Pseudomonas putida PP_4574, VWA domain-containing protein

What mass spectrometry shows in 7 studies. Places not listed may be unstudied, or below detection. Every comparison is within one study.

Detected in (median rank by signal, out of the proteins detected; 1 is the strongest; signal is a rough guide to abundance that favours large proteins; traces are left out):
- cultured cells | no. 1400 of 2300 (4 studies, 1300 to 1700)

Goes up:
- 48 h vs 8 h in deepwell plates, in Pseudomonas putida KT2440 engineered strain 2595: 2.2× (n=3)
- CRISPRi PP_0812+PP_0813+PP_1317 vs control strain, in Pseudomonas putida KT2440 CRISPRi strains engineered for isoprenol production: 6.6× (n=3)
- 0.2 mM NaF vs no NaF in crcB deletion, in Pseudomonas putida KT2440 cells in early exponential growth: 1.6× (n=3)